== Riox1, Ribosomal oxygenase 1, Mus musculus ==

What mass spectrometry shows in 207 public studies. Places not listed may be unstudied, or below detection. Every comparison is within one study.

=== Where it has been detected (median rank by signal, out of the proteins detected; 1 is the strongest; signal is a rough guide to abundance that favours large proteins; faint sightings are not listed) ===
- induced regulatory T cells	#1000 of 3800 (1 study)
- spinal cord macrophages	#1800 of 8400 (1 study)
- bone marrow inflammatory monocytes	#1900 of 6700 (1 study)
- immortalized bone marrow-derived macrophages	#1600 of 5100 (3 studies, 1600 to 2500)
- naive CD4+ T cells	#1500 of 4200 (2 studies, 1100 to 1900)
- retinal progenitor cells	#1700 of 4700 (1 study)
- Hepa 1-6 cells	#2300 of 7800 (1 study)
- activated CD4+ T cells	#1800 of 4600 (2 studies)
- forebrain excitatory neurons	#1800 of 4700 (1 study)
- intestinal crypts	#1700 of 4100 (1 study)
- posterior presomitic mesoderm	#2400 of 7400 (1 study)
- glomerular endothelial cells	#1700 of 4000 (1 study)
- LM3 cells	#2100 of 5800 (1 study)
- CGR8 cells	#2200 of 6000 (1 study)
- AML cells	#2100 of 5600 (1 study)
- RAW264.7 cells	#2100 of 5300 (3 studies, 1800 to 2100)
- somites	#2500 of 7500 (1 study)
- anterior presomitic mesoderm	#2600 of 7500 (1 study)
- fetal liver HSPCs	#1900 of 3800 (1 study)
- J774A.1 cells	#2400 of 5900 (1 study)
- peritoneal macrophages	#2600 of 6800 (1 study)
- T cells	#2500 of 6100 (3 studies, 1300 to 2500)
- spermatogonia	#2400 of 5900 (2 studies, 2100 to 2800)
- blood progenitor cells	#2900 of 8300 (1 study)
- BMA3.1A7 cells	#2400 of 5500 (1 study)
- microglia	#2700 of 7000 (5 studies, 970 to 5200)
- immortalized macrophages	#2300 of 4900 (1 study)
- primary myoblasts	#2100 of 4100 (1 study)
- CD8+ T cells	#2800 of 6700 (12 studies, middle half 2400 to 3100)
- CD4+ T cells	#2900 of 7100 (7 studies, 2200 to 3900)
- naive CD8+ T cells	#2400 of 4700 (2 studies, 1600 to 3200)
- colon	#3400 of 9400 (2 studies, 1400 to 5400)
- Ba/F3 cells	#2600 of 5300 (2 studies, 2000 to 3200)
- spleen T cells	#2100 of 3300 (1 study)
- lymph node T cells	#3000 of 7000 (1 study)
- head	#2800 of 5800 (1 study)
- IMG microglial cells	#3200 of 7700 (2 studies, 3000 to 3400)
- cerebral cortex	#3000 of 6700 (4 studies, 1800 to 5000)
- small cell lung cancer cells	#2800 of 5700 (1 study)
- intestinal epithelial cells	#3200 of 7300 (1 study)
- Th2 cells	#3100 of 7200 (2 studies, 2500 to 3800)
- colon (Mus musculus with Citrobacter rodentium)	#2600 of 4700 (1 study)
- activated B cells	#3300 of 7800 (2 studies, 2300 to 4300)
- muscle stem cells	#3100 of 6900 (1 study)
- hematopoietic progenitor cells	#3100 of 6600 (1 study)
- MH22a cells	#3000 of 6300 (1 study)
- marginal zone B cells	#2700 of 4900 (1 study)
- splenic marginal zone B cells	#2700 of 4900 (1 study)
- LLC cells	#2900 of 5500 (1 study)
- primary neurons	#3700 of 9200 (1 study)
- olfactory bulb	#2400 of 3600 (1 study)
- BV-2 cells	#3100 of 6200 (3 studies, 1400 to 3300)
- B16-F10 cells	#3400 of 7400 (1 study)
- embryo	#3000 of 5700 (1 study)
- MutuDC cells	#3200 of 6400 (1 study)
- glomeruli	#4000 of 9700 (1 study)
- Hoxb8 progenitor cells	#2800 of 4800 (1 study)
- Neuro-2a cells	#3500 of 7200 (2 studies, 2200 to 4800)
- cancer-associated fibroblasts	#3100 of 5500 (1 study)
- thymus	#3700 of 8000 (1 study)
- neocortex	#3000 of 5100 (1 study)
- fibroblasts	#3700 of 7900 (1 study)
- blastocyst	#2800 of 4400 (3 studies, 2100 to 3100)
- embryonic stem cells	#3200 of 5500 (14 studies, middle half 2600 to 3300)
- proximal colon	#3300 of 5900 (1 study)
- activated splenocytes	#3000 of 5000 (1 study)
- ileum	#3300 of 6100 (1 study)
- cytotoxic T cells	#3500 of 6600 (5 studies, 2800 to 3600)
- B cells	#3300 of 6000 (3 studies, 2000 to 4000)
- mIMCD-3 cells	#3100 of 5100 (2 studies, 2900 to 3200)
- lineage-negative bone marrow cells	#2700 of 4000 (1 study)
- intestinal organoids	#3200 of 5300 (2 studies, 2700 to 3800)
- ovary	#3700 of 6900 (2 studies, 3300 to 4100)
- distal colon	#3500 of 6000 (1 study)
- preCFU-E bone marrow progenitors	#3000 of 4400 (1 study)
- gastruloids	#3200 of 5000 (1 study)
- pancreatic epithelial cells	#3300 of 5400 (1 study)
- forearm bone	#3700 of 6400 (1 study)
- colon epithelium (Mus musculus with Citrobacter rodentium)	#3700 of 6300 (1 study)
- embryonic fibroblasts	#3700 of 6500 (10 studies, middle half 2800 to 4400)
- pancreatic cancer organoids	#3300 of 5100 (1 study)
- pelvis	#3700 of 6100 (1 study)
- femur	#3700 of 6200 (1 study)
- E0771 cells	#3700 of 6000 (1 study)
- bone marrow-derived macrophages	#4200 of 7800 (3 studies, 3100 to 4700)
- hypothalamus	#3700 of 6000 (1 study)
- lung	#4700 of 9400 (2 studies, 4400 to 5000)
- small intestine epithelium	#3400 of 4900 (1 study)
- cerebellum	#4000 of 6900 (1 study)
- hippocampus	#3600 of 5400 (2 studies, 2000 to 5200)
- hepatoma cells	#4600 of 8600 (1 study)
- NIH-3T3 cells	#4100 of 6800 (1 study)
- liver	#4200 of 7100 (10 studies, middle half 3100 to 5000)
- colon epithelial cells	#4400 of 7700 (1 study)
- pluripotent stem cells	#4200 of 7000 (1 study)
- blood myeloid cells	#3900 of 6000 (1 study)
- glomerulus	#4300 of 7400 (2 studies, 3700 to 5000)
- B16 cells	#3800 of 5600 (1 study)
- lung adenocarcinoma cells	#3800 of 5500 (1 study)
- brain	#4600 of 8000 (6 studies, 2400 to 5800)
- cultured microglia	#4300 of 7000 (1 study)
- bEnd.3 cells	#3900 of 5600 (1 study)
- kidney	#4700 of 7900 (3 studies, 1900 to 7000)
- Th17 cells	#4100 of 6000 (1 study)
- cortical neurons	#4200 of 6000 (3 studies, 2400 to 5200)
- pancreas	#5000 of 7900 (1 study)
- embryo head	#4800 of 7400 (1 study)
- kidney glomerulus	#5300 of 8800 (1 study)
- spleen	#5300 of 8100 (3 studies, 2300 to 5900)
- testis	#5200 of 7800 (2 studies, 4600 to 5800)
- striatum	#5600 of 8800 (1 study)

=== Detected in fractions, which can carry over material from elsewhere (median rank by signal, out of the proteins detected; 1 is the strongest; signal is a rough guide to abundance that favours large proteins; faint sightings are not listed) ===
- hippocampus, soluble fraction	#220 of 1500 (1 study)
- Engelbreth-Holm-Swarm sarcoma, extracellular matrix	#280 of 1600 (1 study)
- pluripotent stem cells, chromatin	#620 of 5600 (1 study)
- forebrain excitatory neurons, nucleus	#440 of 2100 (1 study)
- brain, nucleus	#530 of 3100 (1 study)
- liver, nucleus	#620 of 2800 (1 study)
- liver, pericentric heterochromatin	#600 of 2100 (1 study)
- C2C12 cells, nucleus	#1100 of 5800 (1 study)
- embryonic stem cells, nucleus	#1300 of 6700 (1 study)
- embryonic stem cells, chromatin	#1300 of 4200 (3 studies, 580 to 1900)

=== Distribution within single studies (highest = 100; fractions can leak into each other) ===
- 4-cell embryo 100, blastocyst 59, morula 44, 8-cell embryo 30
- microglia 100, BV-2 cells 66, cultured microglia 31

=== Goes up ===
- LPS + IL-4 stimulation vs naive — primary B cells from mouse lymph nodes, activated in culture — 3x (n=3)
- activated vs naive — primary B cells from mouse lymph nodes — 1.6x (n=3)
- LPS and IL-4 (24 h) vs naive — CD19+ B cells sorted from lymph nodes of adult C57BL/6 mice — 1.7x (n=3)
- anti-CD40 + IL-4 (40 h) vs naive — B cells purified from lymph nodes of adult C57BL/6 mice — 1.6x (n=3)
- anti-IgM + anti-CD40 (40 h) vs naive — B cells purified from lymph nodes of adult C57BL/6 mice — 1.5x (n=3)
- anti-IgM + anti-CD40 + IL-4 (40 h) vs naive — B cells purified from lymph nodes of adult C57BL/6 mice — 1.7x (n=3)
- anti-IgM + IL-4 (40 h) vs naive — B cells purified from lymph nodes of adult C57BL/6 mice — 1.7x (n=3)
- blastocyst vs full-grown oocyte — blastocysts from C57BL/6J female x PWK/PhJ male mice, cultured in vitro from 8-cell embryos vs full-grown oocytes of C57BL/6J female mice — quantified only in Blastocyst (n=2)
- FOXO inhibitor vs none, both with L-carnitine under mTOR inhibitor for 5 days — single pre-implantation mouse embryos — 1.6x (n=5)
- LPS plus dexamethasone vs LPS alone (24 h) — bone marrow-derived macrophages differentiated in vitro with M-CSF from C57BL/6J mice — 1.6x (n=4)
- leukemia with heterozygous mutant IL7R vs control pro/pre-B cells — sorted CD45-intermediate B220-intermediate IgM-negative pro- and pre-B cell precursors from bone marrow of mice — 1.6x (n=3)
- leukemia with homozygous mutant IL7R vs control pro/pre-B cells — sorted CD45-intermediate B220-intermediate IgM-negative pro- and pre-B cell precursors from bone marrow of mice — 2.2x (n=3)
- wild-type C. rodentium-attached cells (6 dpi) vs uninfected — EpCAM+ colonic epithelial cells sorted from distal colon of C57BL/6 mice — 1.4x (n=3)
- CRM12 C. rodentium-attached cells (6 dpi) vs uninfected — EpCAM+ colonic epithelial cells sorted from distal colon of C57BL/6 mice — 1.5x (n=3)
- Hpb infection (day 14) vs naive, in mast cell ST2 cKO mice — duodenum of adult MCPT5Cre x ST2f/f mast cell ST2 conditional knockout mice — 5x (n=4)
- sepsis-associated acute kidney injury vs sepsis without kidney injury, both 24 h after LPS — kidney of adult male C57BL/6 mice — 3x (n=6)
- APP NL-G-F knock-in vs wild type, 12 months old — CD11b-positive microglia isolated from cerebrum of mice — 2.2x (n=3)
- valinomycin with oleic acid vs valinomycin alone — mouse NIH-3T3 fibroblasts — quantified only in Valinomycin + oleic acid (n=3)
- spared nerve injury vs sham surgery, 14 days after — sciatic nerve of 4-week-old male mice — 1.7x (n=6)
- early pachytene vs zygotene spermatocytes — sorted male germ cells from mouse testis — 1.8x (n=3)

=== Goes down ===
- 8-cell embryo vs 4-cell embryo — mouse oocytes and preimplantation embryos — 3.3x (n=3)
- rapamycin vs no rapamycin, both with anti-IgM + anti-CD40 + IL-4 — primary B cells from mouse lymph nodes, activated in culture — 1.8x (n=3)
- Compound 27 Elovl1 inhibitor (7 days) vs vehicle — membrane fraction of bone marrow cells from INR leukemic mice co-cultured with bone marrow endothelial cells — 1.8x (n=3)
- LPS (10 ng/ml, 24 h) vs untreated — bone marrow-derived macrophages differentiated in vitro with M-CSF from C57BL/6J mice — 1.8x (n=4)
- 4 weeks vs 1 week of age — brain of C57BL/6J mice — 2.2x (n=9)
- C. rodentium-attached vs non-attached cells, wild-type infection at 6 dpi — EpCAM+ colonic epithelial cells sorted from distal colon of C57BL/6 mice — 1.3x (n=3)
- dTAG-V1 (24 h) vs DMSO — ZFP143-FKBP knock-in E14 mouse embryonic stem cells — 1.7x (n=4)
- day 4 neutrophils vs day 0 progenitors, control cells — neutrophils differentiated from mouse Hoxb8 cells for 4 days vs mouse Hoxb8 cell-derived progenitors, before differentiation — quantified only in d0 control (n=3)
- differentiated enterocyte-like state (Wnt inhibition with IWP-2) vs crypt-like state (Wnt stimulation with CHIR99021) — mini-gut organoids grown from mouse Lgr5+ intestinal stem cells in Matrigel — 1.7x (n=3)
- differentiated (Wnt inhibition, IWP-2) vs crypt-like (Wnt stimulation, CHIR99021) — mini-gut organoids grown in Matrigel from mouse Lgr5+ intestinal stem cells — 1.6x (n=3)
- 4 weeks vs 1 week of age — kidney of C57BL/6J mice — 2x (n=10)
- IgE and IL-4 vs untreated — cultured primary mouse mast cells — 2.4x (n=4)
- ERK inhibitor (24 h) vs DMSO — primary myoblasts isolated from mouse gastrocnemius muscle and expanded in culture — 2x (n=3)
- LPS vs untreated, in ROSA control knockout cells — RAW264.7-Dox-Cas9 mouse macrophage cells with Cas9 induced by doxycycline — 1.6x (n=3)
- round spermatids vs late diplotene spermatocytes — sorted male germ cells from mouse testis — 2.5x (n=3)

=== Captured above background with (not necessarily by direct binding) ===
- FUS pull-down vs control pull-down — affinity pull-downs from cultured mouse cells — 4x (n=4)

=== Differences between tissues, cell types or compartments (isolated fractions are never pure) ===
- kidney vs liver, ZT4 — Mus musculus nuclear extract — 1.8x lower (n=3)
- lung vs liver, ZT7 — Mus musculus nuclear extract — 3x lower (n=3)
- pDC vs cDC1 — Mus musculus — 3.9x lower (n=4)
- pDC vs cDC2 — Mus musculus — 2.9x lower (n=4)
- podocytes vs endothelial cells — Mus musculus — 4.7x lower (n=5)

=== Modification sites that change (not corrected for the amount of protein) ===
- S107 phosphorylation (Q9JJF3): insulin (100 nM, 10 min) vs no insulin, in control cells — mouse 3T3-L1 adipocytes differentiated in culture — 8.3x higher (n=6)
- S107 phosphorylation (Q9JJF3): insulin (100 nM, 10 min) vs no insulin, in chronic insulin-treated cells — mouse 3T3-L1 adipocytes differentiated in culture — 10x higher (n=4)
- S107 phosphorylation (Q9JJF3): insulin (100 nM, 10 min) vs no insulin, in TNF-treated cells — mouse 3T3-L1 adipocytes differentiated in culture — 12x higher (n=4)
- S107 phosphorylation (Q9JJF3): insulin (100 nM, 10 min) vs no insulin, in antimycin A-treated cells — mouse 3T3-L1 adipocytes differentiated in culture — 23x higher (n=4)
- S107 phosphorylation (Q9JJF3): chronic insulin vs untreated, both insulin-stimulated — mouse 3T3-L1 adipocytes differentiated in culture — 4.2x lower (n=4)
- S107 phosphorylation (Q9JJF3): EPO vs untreated, wild-type JAK2 — mouse Ba/F3 pro-B cells expressing JAK2 — 3.2x higher (n=4)
- S107 phosphorylation (Q9JJF3): ruxolitinib and EPO vs EPO alone, wild-type JAK2 — mouse Ba/F3 pro-B cells expressing JAK2 — 4x lower (n=4)
- S107 phosphorylation (Q9JJF3): Ybx1 shRNA knockdown vs non-targeting shRNA — mouse Ba/F3 pro-B cells expressing JAK2 V617F — 2.5x lower (n=4)
- S107 phosphorylation (Q9JJF3): 72 h of epiblast-like cell induction vs untreated — mouse embryonic stem cells (E14TG2a) differentiated towards epiblast-like cells — quantified only in 0 min (n=4)
- S107 phosphorylation (Q9JJF3): 4OHT induction of cRAF-ErT2 (2 h) vs non-induced, both with DMSO — Erk1-knockout, Erk2-null mouse embryonic stem cells expressing analogue-sensitive Erk2 Q103A and inducible cRAF-ErT2 — 1.7x higher (n=3)
- S107 phosphorylation (Q9JJF3): pilocarpine-induced status epilepticus vs mock treatment, both 4 h after, diazepam given to both — hippocampus of adult male C57BL/6N mice — 1.5x higher (n=4)
- S134 phosphorylation (Q9JJF3): JAK2 V617F vs wild-type JAK2, both untreated — mouse Ba/F3 pro-B cells expressing JAK2 — 1.6x lower (n=4)
- S70 phosphorylation (Q9JJF3): pilocarpine-induced status epilepticus vs mock treatment, both 4 h after, diazepam given to both — hippocampus of adult male C57BL/6N mice — 3.7x higher (n=4)
- T109 phosphorylation (Q9JJF3): pilocarpine-induced status epilepticus vs mock treatment, both 4 h after, diazepam given to both — hippocampus of adult male C57BL/6N mice — 2.2x higher (n=4)